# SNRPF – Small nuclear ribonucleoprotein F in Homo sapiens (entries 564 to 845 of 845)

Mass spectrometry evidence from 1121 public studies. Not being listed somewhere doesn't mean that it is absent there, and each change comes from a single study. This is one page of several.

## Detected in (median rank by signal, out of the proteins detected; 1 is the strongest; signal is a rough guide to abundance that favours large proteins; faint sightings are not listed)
* BeWo b30 cells: #2300 of 4000 (1 study)
* liver metastasis: #3100 of 7000 (1 study)
* testis: #2800 of 5700 (1 study)
* urothelial tumoroids: #2300 of 3800 (1 study)
* adrenal gland: #3100 of 6900 (2 studies, 2000 to 4100)
* BT-20 cells: #2900 of 6000 (2 studies, 560 to 5100)
* hESC-derived organoids: #3100 of 7200 (1 study)
* coronary artery smooth muscle cells: #2200 of 3600 (2 studies, 2000 to 2400)
* internal thoracic artery endothelial cells: #2000 of 3000 (1 study)
* H1792 cells: #2000 of 2900 (1 study)
* placenta barrier model: #3100 of 7000 (1 study)
* Mast97 cells: #3500 of 8700 (1 study)
* SiHa cells (Homo sapiens with Human papillomavirus type 16): #2400 of 3900 (1 study)
* stem cell-derived cardiomyocyte aggregates: #2400 of 4000 (1 study)
* kidney tubulointerstitium: #3200 of 6800 (1 study)
* left ventricle: #2900 of 5600 (4 studies, 2200 to 3500)
* myocardium: #3000 of 6000 (1 study)
* motor cortex: #2100 of 3000 (1 study)
* SU.86.86 cells: #3500 of 7900 (1 study)
* bronchial epithelial cells (Homo sapiens with Severe acute respiratory syndrome coronavirus 2): #2900 of 5400 (1 study)
* endometrium: #2500 of 4000 (1 study)
* MAST109 cells: #3700 of 8700 (1 study)
* sperm: #2800 of 5000 (3 studies, 1900 to 5900)
* differentiated neural progenitor cells: #3100 of 5900 (1 study)
* exocrine pancreas: #3000 of 5800 (2 studies, 2500 to 3600)
* HFFF-TERT fibroblasts (Homo sapiens with human cytomegalovirus): #3100 of 5800 (1 study)
* medulloblastoma tumor: #3700 of 8300 (1 study)
* KCNR cells: #3800 of 8700 (1 study)
* endothelial cells: #2700 of 4300 (1 study)
* pluripotent stem cell-derived neurons: #2600 of 4100 (1 study)
* HEK293T cells (Homo sapiens with Severe acute respiratory syndrome coronavirus 2): #3000 of 5200 (1 study)
* Huh7 cells (Homo sapiens with MERS coronavirus): #3400 of 6900 (1 study)
* Hep3B2.1-7 cells: #3400 of 6600 (1 study)
* valve interstitial cells: #3600 of 7600 (1 study)
* perirhinal cortex: #2900 of 4900 (1 study)
* A1847 cells: #2800 of 4400 (1 study)
* urothelial cells (Homo sapiens with BK polyomavirus): #3700 of 7500 (1 study)
* primary hepatocytes: #3100 of 5400 (2 studies, 2400 to 3900)
* urothelial cells: #3700 of 7500 (1 study)
* soleus muscle: #2900 of 4700 (2 studies, 2100 to 3800)
* LS180 cells: #4500 of 11000 (1 study)
* renal proximal tubular epithelial cells: #3800 of 7500 (1 study)
* bladder cancer cell lines: #3000 of 4900 (1 study)
* renal proximal tubular epithelial cells (Homo sapiens with BK polyomavirus): #3800 of 7500 (1 study)
* skull bone marrow: #2900 of 4300 (1 study)
* HaCaT cells (Homo sapiens with Human alphaherpesvirus 1): #3600 of 6600 (1 study)
* right atrium: #3200 of 5200 (2 studies, 3100 to 3300)
* HFFF-TERT fibroblasts: #3700 of 6900 (2 studies, 3100 to 4300)
* temporal cortex: #3300 of 5300 (1 study)
* HFFF-TERT fibroblasts (Homo sapiens with Vaccinia virus): #3700 of 6900 (2 studies, 3100 to 4400)
* SNU-423 cells: #3700 of 6600 (1 study)
* bone marrow mesenchymal stromal cells: #3200 of 4800 (2 studies, 2500 to 3800)
* SK-MEL-28 cells: #3800 of 7000 (2 studies, 1600 to 6000)
* metastatic pancreatic ductal adenocarcinoma tumor: #3800 of 7000 (1 study)
* synovial fibroblasts: #3600 of 6000 (1 study)
* A549-hACE2 cells: #3800 of 6700 (1 study)
* pancreas: #3700 of 6400 (2 studies, 3200 to 4300)
* A549-hACE2 cells (Homo sapiens with Severe acute respiratory syndrome coronavirus 2): #3800 of 6700 (1 study)
* breast: #3800 of 6600 (2 studies, 3400 to 4300)
* vertebra bone marrow: #3500 of 5400 (1 study)
* liver spheroids: #3700 of 5900 (1 study)
* SW1990 cells: #4000 of 7000 (1 study)
* entorhinal cortex: #3400 of 4800 (1 study)
* cerebral cortex: #3600 of 5500 (2 studies, 3400 to 3800)
* left atrium: #3600 of 5300 (1 study)
* luminal progenitor cells: #3800 of 5800 (1 study)
* Flp-In T-REx 293 cells: #4700 of 8300 (1 study)
* NALM-6 cells: #4600 of 8100 (1 study)
* kidney tubular epithelial cells: #5000 of 9200 (1 study)
* cervical squamous cell carcinoma cells: #4100 of 6300 (1 study)
* prefrontal cortex: #4800 of 8500 (1 study)
* D283 Med cells: #5100 of 9600 (1 study)
* NCI-H1568 cells: #4500 of 7200 (1 study)
* pancreatic islets: #4500 of 6900 (1 study)
* fibroblasts (Homo sapiens with Murine respirovirus): #4900 of 7300 (1 study)
* KM12SM cells: #4700 of 6700 (1 study)
* HFFF-TERT fibroblasts (Homo sapiens with Human betaherpesvirus 5): #5000 of 7800 (1 study)
* KM12C cells: #4700 of 6800 (1 study)
* 1321N1 cells: #6000 of 11000 (1 study)
* NCI-H660 cells: #5800 of 9500 (1 study)
* RC-K8 cells: #5400 of 7800 (1 study)
* SNU-C5 cells (Homo sapiens with Escherichia coli): #6300 of 9100 (1 study)

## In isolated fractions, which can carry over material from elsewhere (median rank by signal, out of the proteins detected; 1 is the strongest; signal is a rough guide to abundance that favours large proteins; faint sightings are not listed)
* HEK293 cells, exported nanoparticle-condensate complexes: #29 of 2500 (1 study)
* BEAS-2B cells, nucleus: #42 of 3600 (1 study)
* MDA-MB-231 cells, nucleus: #52 of 4600 (1 study)
* A549 cells, nucleus: #45 of 1500 (1 study)
* U2OS cells, nucleus: #54 of 1600 (1 study)
* HEK293F cells, nucleus: #120 of 5100 (1 study)
* HEK293 cells, Sarkosyl-soluble fraction: #130 of 3300 (1 study)
* MDA-MB-231 cells, membranes: #220 of 4300 (1 study)
* HD-MB03 cells, nucleus: #170 of 2200 (1 study)
* foreskin fibroblasts, nucleus: #260 of 4500 (1 study)
* HAP1 cells, nucleus: #220 of 2400 (1 study)
* SK-OV-3 cells, extracellular vesicles: #160 of 1200 (1 study)
* AC16 cells, extracellular vesicles: #250 of 2000 (1 study)
* HCT116 cells, nucleus: #310 of 3100 (2 studies, 270 to 340)
* naive pluripotent stem cells, chromatin: #420 of 5600 (1 study)
* liver, mitochondria: #120 of 480 (1 study)
* Huh7 cells, polysomes (Homo sapiens with Dengue virus): #180 of 880 (1 study)
* SH-SY5Y cells, cell surface: #300 of 2300 (1 study)
* U2OS cells, microtubule-enriched residue: #340 of 2800 (1 study)
* neuroblastoma tumoroids, culture medium: #240 of 1200 (1 study)
* KBM-7 cells, chromatin: #400 of 3200 (1 study)
* HEK293 cells, extracellular vesicles: #190 of 770 (1 study)
* 16HBE14o- cells, microvesicles: #430 of 3800 (1 study)
* breast cancer cell lines, culture medium: #280 of 1500 (1 study)
* Jurkat cells, extracellular vesicles: #520 of 4600 (1 study)
* REH cells, nucleus: #280 of 1400 (1 study)
* HEK293 cells, nucleoplasm: #500 of 3700 (2 studies, 170 to 840)
* BEAS-2B cells, cytoplasm: #530 of 3800 (1 study)
* frontal cortex, sarkosyl-insoluble fraction: #400 of 2100 (1 study)
* Huh7 cells, polysomes (Homo sapiens with Poliovirus): #280 of 990 (1 study)
* Huh7 cells, polysomes: #280 of 990 (1 study)
* HCT116 cells, cytoplasm: #510 of 3200 (1 study)
* Jurkat cells, nucleus: #400 of 1900 (1 study)
* U2OS cells, chromatin: #560 of 3600 (2 studies, 420 to 690)
* iPSC-derived cardiac fibroblast matrix, decellularized extracellular matrix: #720 of 5700 (1 study)
* U937 cells, culture medium: #440 of 2100 (1 study)
* HEK293 cells, chromatin: #660 of 4500 (1 study)
* HEK293 cells, nucleus: #360 of 1200 (1 study)
* myeloma plasma cells, cell surface: #470 of 2000 (1 study)
* NCI-H358 tumoroids, extracellular matrix extract: #530 of 2500 (1 study)
* HEK293F cells, cytoplasm: #840 of 5700 (1 study)
* MDA-MB-231 cells, cytosol: #740 of 4200 (1 study)
* SU-DHL-5 cells, chromatin: #750 of 3400 (1 study)
* engineered vascular tissue, soluble extract: #1200 of 8100 (1 study)
* MDS-L cells, nucleus: #660 of 2400 (1 study)
* iPSC-derived motor neurons, synaptosomes: #800 of 3300 (1 study)
* PC-3 cells, extracellular vesicles: #840 of 3600 (1 study)
* HEK293 cells, mitochondria: #1200 of 7000 (2 studies, 440 to 2100)
* HEK293 cells, soluble fraction: #990 of 4200 (1 study)
* HEK293 cells, cytosol: #910 of 3500 (1 study)
* BLaER1 cells, chromatin: #1200 of 4800 (1 study)
* engineered vascular tissue, ECM-enriched extract (guanidine): #1500 of 7800 (1 study)
* H1299 cells, nuclear inclusions: #970 of 3300 (1 study)
* AMO-1 cells, cell surface: #970 of 3300 (1 study)
* SW480 cells, culture medium: #1200 of 5100 (1 study)
* 16HBE14o- cells, microvesicles (Homo sapiens with Mycobacteroides abscessus): #1200 of 4500 (1 study)
* LNCaP cells, extracellular vesicles: #1100 of 3800 (1 study)
* U2OS cells, mitochondria-enriched membranes: #1100 of 3900 (1 study)
* IMR-90 cells, soluble fraction: #1500 of 7100 (1 study)
* IMR-90 cells, insoluble fraction: #1600 of 7300 (1 study)
* cerebral cortex, microvessels: #1400 of 6100 (1 study)
* LS1034 cells, culture medium: #1400 of 5700 (1 study)
* SH-SY5Y cells, plasma membrane: #1300 of 4600 (1 study)
* NGP cells, plasma membrane: #1600 of 5500 (1 study)
* foreskin fibroblasts, cytoplasm: #1700 of 5900 (1 study)

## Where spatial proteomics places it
* nucleus: U2OS cells, NCI-H2009 cells, HEK293 cells, SGBS adipocytes, SGBS preadipocytes, iNeurons, HCT116 cells
* high-density nucleosol, including ribosome: HCC827 cells, MCF7 cells, NCI-H322 cells

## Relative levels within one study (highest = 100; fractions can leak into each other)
* bone cancer cell lines 100, endometrium cancer cell lines 73, esophagus cancer cell lines 68, autonomic ganglia cancer cell lines 64, down to thyroid cancer cells 31
* induced pluripotent stem cells 100, neural progenitor cells 58, cortical neurons 30
* embryoid bodies 100, induced pluripotent stem cells 86, foreskin fibroblasts 46
* embryonic stem cells 100, embryoid bodies 86, foreskin fibroblasts 57
* embryoid bodies 100, embryonic stem cells 77, foreskin fibroblasts 46
* BV-173 cells cell surface 100, SEM cells cell surface 74, EBV B lymphoblastoid cells cell surface 65, RS4;11 cells cell surface 53, down to BEL-1 cells cell surface 23
* ME-1 cells 100, EOL-1 cells 72, SD-1 cells 67, PL-21 cells 60, down to OCI-AML2 cells 25
* induced pluripotent stem cells 100, iPSC-derived endothelial cells 33, HUVEC 28
* stromal vascular fraction 100, white adipose tissue 36
* MIA PaCa-2 cells 100, SW1990 cells 44, PANC-1 cells 37, Panc 10.05 cells 36, down to AsPC-1 cells 28
* NCI-H23 cells culture medium 100, NCI-H1437 cells culture medium 44, NCI-H1975 cells culture medium 36
* PANC-1 cells 100, PANC-1 and stellate cell co-culture 73
* fractions of neural stem cells: nucleus 100, cytosol 38, whole 36

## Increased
* Alzheimer's disease vs control, in sarkosyl-insoluble protein fraction from postmortem human brain: 6.6× (n=10)
* 50 µM morphine (24 h) vs untreated, in extracellular vesicles released by primary human brain microvascular endothelial cells grown in culture: 2.4× (n=3)
* triple-negative breast tumor vs matched adjacent non-tumor tissue, in surgically resected breast tissue from patients with triple-negative breast cancer: 1.7× (n=9)
* neoplastic parenchyma vs histologically healthy acinar parenchyma, in microdissected parenchymal regions of pancreas from pancreatic ductal adenocarcinoma patients: 2.2× (n=9)
* STIL vs FOXJ1-negative epithelium, in laser-microdissected epithelial cells from human fallopian tube lesions and high-grade serous carcinoma: 1.5× (n=8)
* 5 µM FRB44 vs untreated, in patient-derived GNS166 glioma stem cells cultured as adherent neural stem cell cultures: 2× (n=4)
* HNF4A DNA-binding domain deletion vs wild type, at day 16, in immature hepatocytes (day 16 of differentiation) derived from human embryonic stem cells: 1.7× (n=4)
* serum-free substitute vs fetal bovine serum at seeding, 2 weeks culture, in 3D spheroids of primary human hepatocytes: 1.7× (n=4)
* narciclasine (24 h) vs DMSO, in human HMC3 microglial cells: 1.8× (n=3)
* Torin2 (24 h) vs DMSO, in human HMC3 microglial cells: 1.5× (n=3)
* 25 µM mitragynine (24 h) vs DMSO vehicle, in human HT-29 colorectal adenocarcinoma cells: 1.8× (n=5)
* 50 µM mitragynine (24 h) vs DMSO vehicle, in human HT-29 colorectal adenocarcinoma cells: 1.6× (n=5)
* iPSC 201B7 vs parental dermal fibroblasts, in human induced pluripotent stem cells 201B7 vs human dermal fibroblasts HDF1388 in culture: 2.1× (n=3)
* aneurysm tissue without thrombus vs control aorta, in infrarenal abdominal aorta tissue from human adults: 2.5× (n=5)
* JC polyomavirus infection (day 14) vs mock infection, in small extracellular vesicles from the supernatant of human iPSC-derived astrocytes: 2.1× (n=4)
* JC polyomavirus infection (day 21) vs mock infection, in small extracellular vesicles from the supernatant of human iPSC-derived astrocytes: 3.1× (n=4)
* liver metastasis vs normal adjacent colon mucosa, in liver tissue of patients with metastatic colorectal cancer vs colon tissue of patients with metastatic colorectal cancer: 2.2× (n=4)
* large cell neuroendocrine carcinoma vs adenocarcinoma, in early-stage non-small cell lung cancer tumours: 1.3× (n=10)
* talazoparib (50 nM, 48 h) vs DMSO, in human MEL202 uveal melanoma cells with SF3B1 R625G mutation: 1.7× (n=3)
* formalin-fixed paraffin-embedded vs fresh frozen preservation, in WHO grade I meningioma tumour tissue from patients: 5.6× (n=8)
* acinar cell carcinoma vs normal, in formalin-fixed paraffin-embedded pancreas tissue from people: 2.9× (n=9)
* pancreatoblastoma vs normal, in formalin-fixed paraffin-embedded pancreas tissue from people: 3.2× (n=9)
* pancreatic ductal adenocarcinoma vs normal, in formalin-fixed paraffin-embedded pancreas tissue from people: 1.5× (n=9)
* Sertoli cell only syndrome vs obstructive azoospermia with normal spermatogenesis, in formalin-fixed paraffin-embedded testis biopsies from men with azoospermia: 1.8× (n=9)
* TNF plus Smac mimetic plus IDN-6556 (3 h) vs untreated, in culture supernatant of human U937 cells: 2.4× (n=4)
* TNF plus Smac mimetic plus IDN-6556 (7 h) vs untreated, in culture supernatant of human U937 cells: 2.3× (n=4)

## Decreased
* term vs second trimester gestation, in extracellular vesicles isolated from human amniotic fluid: 4.3× (n=6)
* doxycycline-induced EWSR1-FLI1 knockdown vs untreated, in human CHLA-10 Ewing sarcoma cells with doxycycline-inducible EWSR1-FLI1 shRNA: 1.6× (n=3)
* neurons vs neural progenitor cells, in cortical neurons differentiated from human induced pluripotent stem cells vs neural progenitor cells differentiated from human induced pluripotent stem cells: 1.9× (n=6)
* 120 days of differentiation vs undifferentiated stem cells, in human neocortex-derived neuroepithelial stem cell cultures: 4× (n=2)
* Alzheimer's disease (Braak 4-6) vs non-demented controls (Braak 0-3), in frontal cortex tissue homogenates from human donors: 1.8× (n=30)
* day 11 vs day 7 of culture, in human hematopoietic stem cells cultured ex vivo: 2.8× (n=4)
* day 12 of hepatogenic differentiation vs day 0 undifferentiated, in human induced pluripotent stem cells undergoing hepatogenic differentiation: 2.2× (n=4)
* day 12 of HC3X differentiation vs day 0 undifferentiated, in human induced pluripotent stem cells undergoing hepatogenic differentiation: 2.6× (n=4)
* day 20 of HC3X differentiation vs day 0 undifferentiated, in human induced pluripotent stem cells undergoing hepatogenic differentiation: 2.8× (n=4)
* serum-free substitute vs fetal bovine serum at seeding, 3 weeks culture, in 3D spheroids of primary human hepatocytes: 1.9× (n=4)
* PRMT6 knockout vs none, both in JMJD5 knockout cells, in human HepG2 cells: 2.3× (n=3)
* testosterone, follistatin and myokine cocktail combined vs untreated, in human embryonic stem cell-derived skeletal muscle myotubes (GENEA016 line) differentiated in culture: 1.5× (n=3)
* follistatin vs untreated, in human embryonic stem cell-derived skeletal muscle myotubes (GENEA016 line) differentiated in culture: 1.6× (n=3)
* ionizing radiation-induced senescence vs proliferating cells, in human hTERT RPE-1 retinal pigment epithelial cells: 2.1× (n=4)
* day 7 vs day 0 of differentiation, in human imBMEP-A immortalized bone marrow erythroid progenitor cells: 2.7× (n=8)
* replicative senescent vs proliferative, in NP-40-soluble fraction of human IMR90 lung fibroblasts: 1.6× (n=4)
* Ngn2-induced neurons (18 days) vs hiPSCs, in human hiPSC-derived Ngn2-induced neurons vs human hiPSCs: 7.5× (n=2)
* day 40 neurons vs undifferentiated iPSCs, in human iPSC-derived NGN2-induced glial-free excitatory neurons (igNeurons) differentiated from iPSCs: 1.6× (n=3)
* day 7 of neuronal induction vs undifferentiated iPSCs, in human iPSC-derived cells carrying doxycycline-inducible NGN2, cultured feeder-free: 2× (n=3)
* day 14 of neuronal induction vs undifferentiated iPSCs, in human iPSC-derived cells carrying doxycycline-inducible NGN2, cultured feeder-free: 1.6× (n=3)
* day 60 vs day 5 of maturation, cTnC D65A mutant, in human iPSC-derived cardiomyocytes: 5.1× (n=3)
* iPSC-derived endothelial cells (day 21) vs undifferentiated iPSCs, in human iPSC-derived endothelial cells vs human induced pluripotent stem cells: 2.9× (n=3)
* day 7 of neuronal differentiation vs undifferentiated iPSCs, in human KOLF2.1J iPSCs differentiated into neurons in culture: 1.8× (n=5)
* day 10 of neuronal differentiation vs undifferentiated iPSCs, in human KOLF2.1J iPSCs differentiated into neurons in culture: 1.6× (n=5)
* day 14 of neuronal differentiation vs undifferentiated iPSCs, in human KOLF2.1J iPSCs differentiated into neurons in culture: 2.2× (n=5)
* day 21 of neuronal differentiation vs undifferentiated iPSCs, in human KOLF2.1J iPSCs differentiated into neurons in culture: 2.9× (n=5)
* day 28 of neuronal differentiation vs undifferentiated iPSCs, in human KOLF2.1J iPSCs differentiated into neurons in culture: 3.4× (n=5)
* day 17 of differentiation vs day 0 iPSCs, in human Ff-I01 iPSCs differentiated into hepatocyte-like cells in 2D culture: 1.4× (n=2)
* day 21 of differentiation vs day 0 iPSCs, in human Ff-I01 iPSCs differentiated into hepatocyte-like cells in 2D culture: 1.9× (n=3)
* apical-out suspension culture vs Matrigel culture, both in differentiation medium for 6 days, in human jejunal enteroids derived from adult stem cells: 1.5× (n=4)
* MYLIP knockdown vs non-targeting control, in lysosomes isolated by Lyso-IP from human K562 CRISPRi cells (total lysosomal extract): 1.4× (n=3)
* ATP6V1E1 knockdown vs non-targeting control, in lysosomes isolated by Lyso-IP from human K562 CRISPRi cells (total lysosomal extract): 1.7× (n=3)
* 10 nM R1881 vs ethanol vehicle, in human LNCaP cells grown in charcoal-stripped serum medium: 1.6× (n=3)
* M1 macrophages vs monocytes, in monocyte-derived myeloid cells from healthy human blood donors vs monocytes from healthy human blood donors: 2.1× (n=3)
* co-culture with neural progenitor cells vs spheroids alone, in human MCF-7 breast cancer cells FACS-sorted from 3D spheroids: 1.9× (n=4)
* palbociclib (7 days) vs DMSO, in serum-containing medium, in human MDA-MB-231 breast cancer cells: 1.6× (n=2)
* palbociclib (7 days) vs DMSO, serum-free medium for the last 24 h, in human MDA-MB-231 breast cancer cells: 1.5× (n=3)
* radioresistant vs parental (radiosensitive), in human MDA-MB-231 triple-negative breast cancer cells: 2× (n=3)
* doxycycline-induced EWSR1-FLI1 knockdown vs untreated, in human MHH-ES-1 Ewing sarcoma cells with doxycycline-inducible EWSR1-FLI1 shRNA: 1.7× (n=3)
* compound T (48 h) vs DMSO, in human NCI-H660 cells: 2.4× (n=3)
* neural progenitor cells vs pluripotent stem cells, in neural progenitor cells differentiated from human induced pluripotent stem cells vs human induced pluripotent stem cells: 1.6× (n=6)
* wheldone (1 µM, 24 h) vs DMSO, in human OVCAR3 ovarian cancer cells: 1.5× (n=3)
* 5 uM brequinar (7 days) vs DMSO, in human PaTu-8902 pancreatic cancer cells: 1.5× (n=3)
* 500 nM decitabine vs untreated, in human SKOV3-IP1 ovarian cancer cells: 1.7× (n=3)
* ERAP1 inhibitor compound 3 (10 µM, 6 days) vs DMSO control, in human THP-1 leukemia cells: 2.4× (n=3)
* DON vs untreated, in human U1 promonocytic cells latently infected with HIV-1: 1.5× (n=3)
* DON plus prostratin vs untreated, in human U1 promonocytic cells latently infected with HIV-1: 1.6× (n=3)
* reconditioning with whole blood vs decellularized, in tissue-engineered human veins: 3× (n=15)

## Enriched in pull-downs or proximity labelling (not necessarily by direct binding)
* RP11-433J24.5 microprotein pull-down vs FLAG control, in anti-FLAG pull-downs from human cells expressing FLAG-tagged constructs: 2.2× (n=3)
* IL-12alpha co-IP vs empty vector, both UV-irradiated, in co-immunoprecipitates from transfected human cells: 3.8× (n=3)
* IL-23alpha co-IP vs empty vector, both UV-irradiated, in co-immunoprecipitates from transfected human cells: 3.1× (n=3)
* 1 µM EdU vs no EdU, in EdU-labelled chromatin pull-downs from human cultured cells: quantified only in 1 µM EdU (n=3)
* DHX15 pull-down vs control IgG, in immunoprecipitates from cultured human cells carrying a control Renilla sgRNA: 8× (n=3)
* EZH2 pull-down vs IgG control, in anti-EZH2 pull-downs from human DIPG007 diffuse midline glioma cells vs anti-IgG control pull-downs from human DIPG007 diffuse midline glioma cells: quantified only in EZH2 IP (n=3)
* SpCas9-Flag pull-down vs negative control pull-down, in anti-FLAG pull-downs from human DU145 cells: 2.1× (n=3)
* EYA4-APEX vs cytosolic APEX, in APEX proximity-labelling streptavidin pull-downs from human HEK293 cells expressing mu-opioid receptor: 5.4× (n=3)
* full-length RNPS1-TurboID vs NLS-TurboID control, in streptavidin pull-downs of biotinylated proteins from human HEK293 Flp-In T-REx cells expressing FLAG-TurboID constructs: quantified only in RNPS1 full-length (n=4)
* wild-type eGFP-FUS co-IP vs FLAG-eGFP control co-IP, in anti-GFP co-IPs from human HEK293T cells expressing eGFP-tagged proteins: 6.6× (n=3)
* P525L eGFP-FUS co-IP vs FLAG-eGFP control co-IP, in anti-GFP co-IPs from human HEK293T cells expressing eGFP-tagged proteins: 7.3× (n=3)
* StrepII-GIGYF2 pull-down vs mock transfection beads, in StrepII pull-downs from human HEK293T cells: 13× (n=3)
* StrepII-GIGYF2 pull-down with RNase A vs mock transfection beads, in StrepII pull-downs from human HEK293T cells: 16× (n=3)
* StrepII-GIGYF2 pull-down from spliceostatin A-treated cells vs mock transfection beads, in StrepII pull-downs from human HEK293T cells: 13× (n=3)
* EGFP-RBM10 pull-down vs EGFP alone, both untreated, in anti-GFP pull-downs from human HEK293T cells expressing EGFP-RBM10 vs anti-GFP pull-downs from human HEK293T cells expressing EGFP: 7.1× (n=3)
* G4PID pull-down vs miniTurbo alone, in streptavidin pull-downs from human HEK293T cells expressing miniTurbo: 2.4× (n=3)
* MCP-HSF1-BEL1 pull-down vs unfused MCP pull-down, in anti-FLAG pull-downs from human HEK293T cells expressing dCas9 and a CXCR4-targeting gRNA: 2.4× (n=4)
* double-stranded DNA oligomer 033 pull-down vs beads only, in lysates of interferon-treated, differentiated HBV-replicating HepG2H1.3 cells, pulled down with streptavidin beads: 2.2× (n=4)
* GFP-SNRPD2 pull-down vs GFP alone, in anti-GFP pull-downs from human Hs578T breast cancer cells expressing GFP-tagged bait vs anti-GFP pull-downs from human Hs578T breast cancer cells expressing GFP: 170× (n=4)
* probe BG135 pull-down vs control beads, in streptavidin bead pull-downs from lysate of human INA-6 myeloma cells: 6.6× (n=3)
* anti-FUS IP vs anti-Flag control IP, FUS P525L mutant, arsenite-stressed, in immunoprecipitates from human induced pluripotent stem cells: quantified only in P525L arsenite FUS IP (n=3)
* TRIM24 pull-down vs IgG, in RIME pull-downs from human MCF-7 cells: quantified only in MCF-7 TRIM24 (n=4)
* ERα pull-down vs IgG, both DMSO-treated, in RIME pull-downs from human MCF-7 cells: quantified only in ER DMSO (n=4)
* SRSF7-GFP pull-down vs GFP alone, both with DMSO-free untreated cells, in anti-GFP pull-downs from human MDA-MB-231 cells expressing SRSF7-GFP vs anti-GFP pull-downs from human MDA-MB-231 cells expressing GFP: 18× (n=4)
* EVI1 IP vs IgG IP, in 4x PLDLS cells, in anti-EVI1 immunoprecipitates from nuclear lysates of human MUTZ3 cells vs IgG control immunoprecipitates from nuclear lysates of human MUTZ3 cells: 3.7× (n=3)
* CDK11 pull-down vs rabbit IgG, DMSO-treated cells, in pull-downs from nuclear and chromatin lysates of human THP-1 cells: quantified only in CDK11 DMSO (n=3)
* CDK11 pull-down vs rabbit IgG, OTS964-treated cells, in pull-downs from nuclear and chromatin lysates of human THP-1 cells: quantified only in CDK11 OTS964 (n=3)
* HA-RPB3 pull-down vs untagged control pull-down, in anti-HA pull-downs of the chromatin fraction from human U2OS SPT6-AID cells: quantified only in HA-RPB3 control (n=3)
* TurboID-RPA2 with blue light vs TurboID-mCherry-Cry2 with blue light, in streptavidin pull-downs of biotinylated proteins from human U-2 OS cells expressing TurboID-RPA2-mCherry-Cry2 vs streptavidin pull-downs of biotinylated proteins from human U-2 OS cells expressing TurboID-mCherry-Cry2: 3.6× (n=6, technical repeats)
* MCL1 pull-down vs control IgG, in control siRNA cells, in immunoprecipitates from human U2OS cells: 2.3× (n=3)

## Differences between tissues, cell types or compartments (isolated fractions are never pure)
* embryonal carcinoma cells vs foreskin fibroblasts, in Homo sapiens: 1.5× higher (n=3)
* nucleus vs cytosol, resting cells, in Homo sapiens CD4+ T cells: 4.2× higher (n=3)
* nucleus vs cytoplasm in mock-infected cells, in Homo sapiens cultured cells: 12× higher (n=4)
* embryonic stem cells vs foreskin fibroblasts, in Homo sapiens: 1.9× higher (n=3)
* fibroblasts vs iPSCs, in Homo sapiens: 1.9× lower (n=3)
* foreskin fibroblasts vs H9 embryonic stem cells, in Homo sapiens: 1.7× lower (n=3)
* foreskin fibroblasts vs HS980 embryonic stem cells, in Homo sapiens: 1.7× lower (n=3)
* nuclear vs cytoplasmic fraction, mock-infected, in Homo sapiens foreskin fibroblasts: 11× higher (n=3)
* nuclear fraction vs cytoplasmic fraction, in Homo sapiens HEK293F cells: 8.4× higher (n=4)
* HT-29 cells vs iPSCs, in Homo sapiens: 1.5× lower (n=3)
* HUVECs vs iPSCs, in Homo sapiens: 3.4× lower (n=3)
* nucleus vs whole cell input, in human neural stem cells: 2.8× higher (n=4)
* nucleus vs cytosol, in human neural stem cells: 2.6× higher (n=4)
* SCC-25 cells vs HSC-6 cells, in Homo sapiens: 1.5× lower (n=3)
* whole adipose tissue vs stromal vascular fraction, in Homo sapiens: 2.3× lower (n=7)

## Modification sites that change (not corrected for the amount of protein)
* S2 phosphorylation (P62306): MRTX1257 (24 h) vs DMSO, in human MIA PaCa-2 pancreatic cancer cells: 1.6× higher (n=4)